## BT_4111 (Two-component system sensor histidine kinase/response regulator, hybrid (One-component system)) in Bacteroides thetaiotaomicron

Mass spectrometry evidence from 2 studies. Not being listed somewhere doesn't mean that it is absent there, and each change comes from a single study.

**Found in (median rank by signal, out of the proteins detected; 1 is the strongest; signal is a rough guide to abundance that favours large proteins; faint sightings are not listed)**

• cultured cells (Bacteroides thetaiotaomicron with Agathobacter rectalis) | #410 of 2000 (1 study)

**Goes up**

• rokA (glucokinase) deletion vs wild type [whole cells of Bacteroides thetaiotaomicron VPI-5482]: 1.8x (n=5)
• rokA deletion in ppGpp0 background vs ppGpp0 alone [whole cells of Bacteroides thetaiotaomicron VPI-5482]: 2.7x (n=6)